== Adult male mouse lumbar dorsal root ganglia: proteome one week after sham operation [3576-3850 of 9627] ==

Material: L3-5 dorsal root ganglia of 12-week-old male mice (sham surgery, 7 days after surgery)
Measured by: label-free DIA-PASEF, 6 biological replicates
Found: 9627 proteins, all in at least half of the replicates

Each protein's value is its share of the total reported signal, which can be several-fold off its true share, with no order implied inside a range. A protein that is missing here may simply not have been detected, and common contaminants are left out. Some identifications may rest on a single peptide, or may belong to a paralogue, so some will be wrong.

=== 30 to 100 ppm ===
Abcb7, Iron-sulfur clusters transporter ABCB7, mitochondrial
Adgrl3, Adhesion G protein-coupled receptor L3
Adpgk, ADP-dependent glucokinase
Adprs, ADP-ribosylhydrolase ARH3
Agfg2, Arf-GAP domain and FG repeat-containing protein 2
Ago2, Protein argonaute-2
Akap2
Akap9, A-kinase anchor protein 9
Alg5, Dolichyl-phosphate beta-glucosyltransferase
Alkbh3, Alpha-ketoglutarate-dependent dioxygenase alkB homolog 3
Alox5ap, Arachidonate 5-lipoxygenase-activating protein
Ambp, Protein AMBP
Ankmy2, Ankyrin repeat and MYND domain-containing protein 2
Aoc2/Aoc3, Amine oxidase [copper-containing] 2
Ap1s1, AP-1 complex subunit sigma-1A
Ap3s2, AP-3 complex subunit sigma-2
Apc, Adenomatous polyposis coli protein
Arhgap35, Rho GTPase-activating protein 35
Arhgef10, Rho guanine nucleotide exchange factor 10
Arhgef12, Rho guanine nucleotide exchange factor 12
Arhgef40, Rho guanine nucleotide exchange factor 40
Arhgef7, Rho guanine nucleotide exchange factor 7
Armcx3, Armadillo repeat-containing X-linked protein 3
Arxes1/Arxes2, Adipocyte-related X-chromosome expressed sequence 1
Atp2c1, Calcium-transporting ATPase type 2C member 1
Bnip1, Vesicle transport protein SEC20
Borcs5, BLOC-1-related complex subunit 5
C1qb, Complement C1q subcomponent subunit B
C1qtnf3, Complement C1q tumor necrosis factor-related protein 3
C5, Complement C5
Calcoco1, Calcium-binding and coiled-coil domain-containing protein 1
Carm1, Histone-arginine methyltransferase CARM1
Caskin1, Caskin-1
Ccdc25, Coiled-coil domain-containing protein 25
Cdc5l, Cell division cycle 5-like protein
Cdkn2aip, CDKN2A-interacting protein
Cds1/Cds2, Phosphatidate cytidylyltransferase 1
Cert1, Ceramide transfer protein
Cetn2, Centrin-2
Cgnl1, Cingulin-like protein 1
Cldn11, Claudin-11
Cmtm6, CKLF-like MARVEL transmembrane domain-containing protein 6
Cmtr1, Cap-specific mRNA (nucleoside-2'-O-)-methyltransferase 1
Cnpy3, Protein canopy homolog 3
Cnst, Consortin
Cog6, Conserved oligomeric Golgi complex subunit 6
Cog8, Conserved oligomeric Golgi complex subunit 8
Col6a6, Collagen alpha-6(VI) chain
Commd7, COMM domain-containing protein 7
Cpped1, Serine/threonine-protein phosphatase CPPED1
Crocc2, Ciliary rootlet coiled-coil protein 2
Cryzl2, Quinone oxidoreductase-like protein 2
Csnk2a2, Casein kinase II subunit alpha'
Cstf3, Cleavage stimulation factor subunit 3
Cttnbp2nl, CTTNBP2 N-terminal-like protein
Ctu2, Cytoplasmic tRNA 2-thiolation protein 2
Cygb, Cytoglobin
Cyp2d11, Cytochrome P450 2D11
Cyp4f14, Leukotriene-B4 omega-hydroxylase 3
Ddx42, ATP-dependent RNA helicase DDX42
Dennd10, DENN domain-containing protein 10
Dglucy, D-glutamate cyclase, mitochondrial
Dlg2, Disks large homolog 2
Dnajc16, DnaJ homolog subfamily C member 16
Dnajc2, DnaJ homolog subfamily C member 2
Dock10, Dedicator of cytokinesis protein 10
Dop1b, Protein DOP1B
Dpagt1, UDP-N-acetylglucosamine--dolichyl-phosphate N-acetylglucosaminephosphotransferase
Dpp8, Dipeptidyl peptidase 8
Drap1, Dr1-associated corepressor
Dtymk, Thymidylate kinase
Ecsit, Evolutionarily conserved signaling intermediate in Toll pathway, mitochondrial
Edil3, EGF-like repeat and discoidin I-like domain-containing protein 3
Ehbp1, EH domain-binding protein 1
Eif2b5, Translation initiation factor eIF2B subunit epsilon
Eif5a2, Eukaryotic translation initiation factor 5A-2
Elmod2, ELMO domain-containing protein 2
Emp2, Epithelial membrane protein 2
Epha2, Ephrin type-A receptor 2
Ergic2, Endoplasmic reticulum-Golgi intermediate compartment protein 2
Faah, Fatty-acid amide hydrolase 1
Fam210a, Protein FAM210A
Fam216a, Protein FAM216A
Fcgrt, IgG receptor FcRn large subunit p51
Fgfr1, Fibroblast growth factor receptor 1
Fkbp10, Peptidyl-prolyl cis-trans isomerase FKBP10
Fmo5, Flavin-containing monooxygenase 5
Gadd45gip1, Large ribosomal subunit protein mL64
Gap43, Neuromodulin
Gapvd1, GTPase-activating protein and VPS9 domain-containing protein 1
Gatb, Glutamyl-tRNA(Gln) amidotransferase subunit B, mitochondrial
Gbp4/Gbp6/Gbp7, Guanylate-binding protein 4
Gmppb, Mannose-1-phosphate guanylyltransferase catalytic subunit beta
Gnl2, Nucleolar GTP-binding protein 2
Gosr1, Golgi SNAP receptor complex member 1
Gpc6, Glypican-6
Gpx7, Glutathione peroxidase 7
Gstt3, Glutathione S-transferase theta-3
Gtpbp4, GTP-binding protein 4
H2-Ab1
H2-Q10, H-2 class I histocompatibility antigen, Q10 alpha chain
Hacd2, Very-long-chain (3R)-3-hydroxyacyl-CoA dehydratase 2
Hccs, Holocytochrome c-type synthase
Hdac6, Protein deacetylase HDAC6
Hectd3, E3 ubiquitin-protein ligase HECTD3
Hmgn3, High mobility group nucleosome-binding domain-containing protein 3
Ifitm3, Interferon-induced transmembrane protein 3
Iqsec1, IQ motif and SEC7 domain-containing protein 1
Isca2, Iron-sulfur cluster assembly 2 homolog, mitochondrial
Itga5, Integrin alpha-5
Jcad, Junctional cadherin 5-associated protein
Kbtbd11, Kelch repeat and BTB domain-containing protein 11
Kcna2, Potassium voltage-gated channel subfamily A member 2
Kif13a, Kinesin-like protein KIF13A
Kif3c, Kinesin-like protein KIF3C
Kifbp, KIF-binding protein
Klkb1, Plasma kallikrein
Lamtor5, Ragulator complex protein LAMTOR5
Lonp2, Lon protease homolog 2, peroxisomal
Lsm6, U6 snRNA-associated Sm-like protein LSm6
Lsm8, U6 snRNA-associated Sm-like protein LSm8
Ltn1, E3 ubiquitin-protein ligase listerin
Magi3, Membrane-associated guanylate kinase, WW and PDZ domain-containing protein 3
Man2c1, Alpha-mannosidase 2C1
Mfn1, Mitofusin-1
Mfsd10, Major facilitator superfamily domain-containing protein 10
Mindy1, Ubiquitin carboxyl-terminal hydrolase MINDY-1
Mmp14, Matrix metalloproteinase-14
Mrpl24, Large ribosomal subunit protein uL24m
Mrpl37, Large ribosomal subunit protein mL37
Mrpl39, Large ribosomal subunit protein mL39
Mrpl43, Large ribosomal subunit protein mL43
Mrpl47, Large ribosomal subunit protein uL29m
Mrpl57, Large ribosomal subunit protein mL63
Mrps34, Small ribosomal subunit protein mS34
Mrps5, Small ribosomal subunit protein uS5m
Mrps7, Small ribosomal subunit protein uS7m
Mrrf, Ribosome-recycling factor, mitochondrial
Msra, Mitochondrial peptide methionine sulfoxide reductase
Mtss1/Mtss2, Protein MTSS 1
Mxra8, Matrix remodeling-associated protein 8
Mycbp2, E3 ubiquitin-protein ligase MYCBP2
Naa35, N-alpha-acetyltransferase 35, NatC auxiliary subunit
Ncbp1, Nuclear cap-binding protein subunit 1
Nckipsd, NCK-interacting protein with SH3 domain
Ndufaf1, Complex I intermediate-associated protein 30, mitochondrial
Nipa1, Magnesium transporter NIPA1
Nmi, N-myc-interactor
Noa1, Nitric oxide-associated protein 1
Nptx2, Neuronal pentraxin-2
Nrm, Nurim
Nt5c1a, Cytosolic 5'-nucleotidase 1A
Nt5c3b, 7-methylguanosine phosphate-specific 5'-nucleotidase
Nudt2, Bis(5'-nucleosyl)-tetraphosphatase [asymmetrical]
Nup160, Nuclear pore complex protein Nup160
Nup35, Nucleoporin NUP35
Osbpl8, Oxysterol-binding protein-related protein 8
P4htm, Transmembrane prolyl 4-hydroxylase
Pacsin3, Protein kinase C and casein kinase II substrate protein 3
Parp3, Protein mono-ADP-ribosyltransferase PARP3
Pdk2, [Pyruvate dehydrogenase (acetyl-transferring)] kinase isozyme 2, mitochondrial
Pdp1, [Pyruvate dehydrogenase [acetyl-transferring]]-phosphatase 1, mitochondrial
Pds5b, Sister chromatid cohesion protein PDS5 homolog B
Pex11a, Peroxisomal membrane protein 11A
Phf10, PHD finger protein 10
Phf5a, PHD finger-like domain-containing protein 5A
Pik3r1/Pik3r3, Phosphatidylinositol 3-kinase regulatory subunit alpha
Pip4p2, Type 2 phosphatidylinositol 4,5-bisphosphate 4-phosphatase
Pkp4, Plakophilin-4
Plcd3, 1-phosphatidylinositol 4,5-bisphosphate phosphodiesterase delta-3
Plscr4, Phospholipid scramblase 4
Plvap, Plasmalemma vesicle-associated protein
Pnn, Pinin
Polr2h, DNA-directed RNA polymerases I, II, and III subunit RPABC3
Pou5f1, POU domain, class 5, transcription factor 1
Ppef1, Serine/threonine-protein phosphatase with EF-hands 1
Ppil2, RING-type E3 ubiquitin-protein ligase PPIL2
Ppp1r10, Serine/threonine-protein phosphatase 1 regulatory subunit 10
Ppp1r11, E3 ubiquitin-protein ligase PPP1R11
Prkce, Protein kinase C epsilon type
Procr, Endothelial protein C receptor
Prpf38b, Pre-mRNA-splicing factor 38B
Ptpdc1, Protein tyrosine phosphatase domain-containing protein 1
Ptpre, Receptor-type tyrosine-protein phosphatase epsilon
Ptprz1, Receptor-type tyrosine-protein phosphatase zeta
Pwwp3a, PWWP domain-containing DNA repair factor 3A
Rab23, Ras-related protein Rab-23
Rab3b/Rab3c, Ras-related protein Rab-3B
Rabl6, Rab-like protein 6
Rad21, Double-strand-break repair protein rad21 homolog
Rbm12, RNA-binding protein 12
Rbm17, Splicing factor 45
Rbm25, RNA-binding protein 25
Rcor3, REST corepressor 3
Rem2, GTP-binding protein REM 2
Rgs9bp, Regulator of G-protein signaling 9-binding protein
Rigi, Antiviral innate immune response receptor RIG-I
Rmdn1, Regulator of microtubule dynamics protein 1
Rnf214, RING finger protein 214
Rp2, Protein XRP2
Rpa2, Replication protein A 32 kDa subunit
Rptor, Regulatory-associated protein of mTOR
Sbf2, Myotubularin-related protein 13
Scfd2, Sec1 family domain-containing protein 2
Scyl1, N-terminal kinase-like protein
Seh1l, Nucleoporin SEH1
Selenot, Thioredoxin reductase-like selenoprotein T
Septin10, Septin-10
Serpina6, Corticosteroid-binding globulin
Sharpin, Sharpin
Shtn1, Shootin-1
Slc12a4/Slc12a6, Solute carrier family 12 member 4
Slc1a5, Neutral amino acid transporter B(0)
Slc29a1, Equilibrative nucleoside transporter 1
Slc35b2, Adenosine 3'-phospho 5'-phosphosulfate transporter 1
Slc35f6, Solute carrier family 35 member F6
Smoc2, SPARC-related modular calcium-binding protein 2
Snf8, Vacuolar-sorting protein SNF8
Snph/Sybu, Syntaphilin
Snx17, Sorting nexin-17
Snx4, Sorting nexin-4
Spta1, Spectrin alpha chain, erythrocytic 1
Sptlc2, Serine palmitoyltransferase 2
Srgap2, SLIT-ROBO Rho GTPase-activating protein 2
Srpk2, SRSF protein kinase 2
Ssrp1, FACT complex subunit SSRP1
Ssu72, RNA polymerase II subunit A C-terminal domain phosphatase SSU72
Stag1, Cohesin subunit SA-1
Stau1, Double-stranded RNA-binding protein Staufen homolog 1
Stk38/Stk38l, Serine/threonine-protein kinase 38
Stx17, Syntaxin-17
Sult1a1, Sulfotransferase 1A1
Swap70, Switch-associated protein 70
Syn2, Synapsin-2
Syne3, Nesprin-3
Tacc2, Transforming acidic coiled-coil-containing protein 2
Taco1, Translational activator of cytochrome c oxidase 1
Tapt1, Transmembrane anterior posterior transformation protein 1
Tbc1d5, TBC1 domain family member 5
Them5, Acyl-coenzyme A thioesterase THEM5
Thoc3, THO complex subunit 3
Timmdc1, Complex I assembly factor TIMMDC1, mitochondrial
Timp2, Metalloproteinase inhibitor 2
Tmem106b, Transmembrane protein 106B
Tmem115, Transmembrane protein 115
Tmem201, Transmembrane protein 201
Tmem205, Transmembrane protein 205
Tmem87a, Transmembrane protein 87A
Tmem9/Tmem9b, Proton-transporting V-type ATPase complex assembly regulator TMEM9
Tnpo2, Transportin-2
Tomm20, Mitochondrial import receptor subunit TOM20 homolog
Tp53bp1, TP53-binding protein 1
Trappc12, Trafficking protein particle complex subunit 12
Trappc2l, Trafficking protein particle complex subunit 2-like protein
Triobp, TRIO and F-actin-binding protein
Trip10, Cdc42-interacting protein 4
Trmt5, tRNA (guanine(37)-N(1))-methyltransferase
Trpv2, Transient receptor potential cation channel subfamily V member 2
Tsfm, Elongation factor Ts, mitochondrial
Ttll7, Tubulin polyglutamylase TTLL7
U2surp, U2 snRNP-associated SURP motif-containing protein
Ubqln4, Ubiquilin-4
Usp10, Ubiquitin carboxyl-terminal hydrolase 10
Usp13, Ubiquitin carboxyl-terminal hydrolase 13
Vmp1, Vacuole membrane protein 1
Vps33a, Vacuolar protein sorting-associated protein 33A
Vps35l, VPS35 endosomal protein-sorting factor-like
Vps36, Vacuolar protein-sorting-associated protein 36
Washc1, WASH complex subunit 1
Wdr26, WD repeat-containing protein 26
Wdr47, WD repeat-containing protein 47
Zfpl1, Zinc finger protein-like 1
Znf326, DBIRD complex subunit ZNF326
Zrsr2, U2 small nuclear ribonucleoprotein auxiliary factor 35 kDa subunit-related protein 2
Zzef1, Zinc finger ZZ-type and EF-hand domain-containing protein 1